NAP1;3 Nucleosome assembly protein 1;3 in Arabidopsis thaliana

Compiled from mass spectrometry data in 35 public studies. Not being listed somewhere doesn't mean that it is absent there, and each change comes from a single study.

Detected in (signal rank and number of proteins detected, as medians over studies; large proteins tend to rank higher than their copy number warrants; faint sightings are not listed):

• cultured cells: no. 1200 of 5100 (2 studies, 1000 to 1400)
• seedling: no. 1200 of 4300 (15 studies, middle half 1100 to 1700)
• mature pollen: no. 1200 of 3700 (1 study)
• shoot: no. 1600 of 6100 (2 studies, 1100 to 2000)
• cell suspension culture: no. 1600 of 4800 (1 study)
• seedling (Arabidopsis thaliana with Actinacidiphila cocklensis): no. 1200 of 2400 (1 study)
• embryo: no. 1000 of 1900 (1 study)
• root: no. 1700 of 4800 (5 studies, 570 to 2900)
• whole plant: no. 1900 of 4900 (3 studies, 640 to 2100)
• seedling (Arabidopsis thaliana with Actinacidiphila bryophytorum): no. 1400 of 2400 (1 study)
• leaf: no. 1900 of 3700 (3 studies, 1800 to 2500)
• leaf epidermis (Arabidopsis thaliana with Fusarium graminearum): no. 2000 of 3600 (1 study)
• seed: no. 3100 of 7800 (1 study)
• leaf epidermis: no. 2300 of 3700 (1 study)

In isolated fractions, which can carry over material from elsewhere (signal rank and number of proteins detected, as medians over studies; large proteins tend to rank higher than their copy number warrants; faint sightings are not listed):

• cell suspension culture, soluble fraction: no. 860 of 6000 (1 study)

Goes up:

• rosette leaves of hydroponically grown Arabidopsis thaliana Col-0 plants; iron deficiency vs control: 2.6× (n=4)
• rosette leaves of hydroponically grown Arabidopsis thaliana Col-0 plants; simultaneous copper and iron deficiency vs control: 2.5× (n=4)
• seeds of Arabidopsis thaliana accession Cvi-0 vs seeds of Arabidopsis thaliana accession Col-0; Cvi-0 vs Col-0, imbibed seeds, polysomal fraction: 2.7× (n=3)

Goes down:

• seeds of Arabidopsis thaliana accession Cvi-0 vs seeds of Arabidopsis thaliana accession Col-0; Cvi-0 vs Col-0, imbibed seeds, monosomal fraction: 2.3× (n=3)
• shoots of 15-day-old Arabidopsis thaliana seedlings; ctu2 mutant vs wild type: 2× (n=6)
• Arabidopsis thaliana Col-0 plants; carbon starvation vs control with carbon: 6× (n=4)
• Arabidopsis thaliana plants; carbon starvation vs control with carbon, in atg5 knockout: 1.6× (n=4)
• Arabidopsis thaliana plants; nitrogen starvation vs control with nitrogen, in atg5 knockout: 1.5× (n=4)
• Arabidopsis thaliana plants; carbon starvation vs control with carbon, in atg7 knockout: 2.3× (n=4)
• Arabidopsis thaliana plants; carbon starvation vs control with carbon, in atg8 nine-gene mutant: 1.7× (n=4)